# Perfusate metabolites after 4 h normothermic perfusion of warm-ischemic versus control pig kidneys

Pig kidneys were perfused outside the body at normal temperature with the animal's own whole blood. Before the kidneys were removed, the renal artery and vein of one set were clamped for 60 minutes. This warm ischemia mimics hypoxic acute kidney injury, as seen in donation after circulatory death. Control kidneys were flushed with cold IGL-1 and perfused immediately.

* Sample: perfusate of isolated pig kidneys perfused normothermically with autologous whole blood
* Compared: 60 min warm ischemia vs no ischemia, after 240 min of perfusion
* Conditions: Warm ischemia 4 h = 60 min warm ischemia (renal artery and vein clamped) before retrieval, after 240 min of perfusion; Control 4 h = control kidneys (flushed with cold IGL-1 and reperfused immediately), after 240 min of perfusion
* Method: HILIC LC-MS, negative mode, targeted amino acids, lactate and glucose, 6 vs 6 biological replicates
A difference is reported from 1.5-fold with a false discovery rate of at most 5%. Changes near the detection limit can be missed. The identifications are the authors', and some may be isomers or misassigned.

Of 20 compounds tested, 3 were higher and 12 lower in “Warm ischemia 4 h” than in “Control 4 h”.

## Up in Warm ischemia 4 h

| Name | Factor | Consistent replicates |
| --- | --- | --- |
| Glutamic acid | 6.7-fold | 6/6 |
| Glutamine | 2.5-fold | 5/6 |
| Lactic acid | 2.3-fold | 6/6 |

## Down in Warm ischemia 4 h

| Molecule | Factor | Consistent replicates |
| --- | --- | --- |
| Asparagine | 3.8-fold | 6/6 |
| Arginine | 3.2-fold | 6/6 |
| Ornithine | 2.7-fold | 6/6 |
| Tyrosine | 2.5-fold | 6/6 |
| Tryptophan | 2.4-fold | 6/6 |
| Phenylalanine | 2.4-fold | 6/6 |
| Threonine | 2.3-fold | 6/6 |
| Lysine | 2-fold | 6/6 |
| Methionine | 1.9-fold | 6/6 |
| Valine | 1.9-fold | 6/6 |
| Serine | 1.6-fold | 6/6 |
| Leucine or Isoleucine | 1.6-fold | 6/6 |

Glutamate stands out as strongly raised after warm ischemia, together with higher glutamine and lactate. This fits leakage from injured cells and a shift toward anaerobic glycolysis. Most other amino acids, including arginine, ornithine and the aromatic and branched-chain amino acids, were lower than in control perfusate.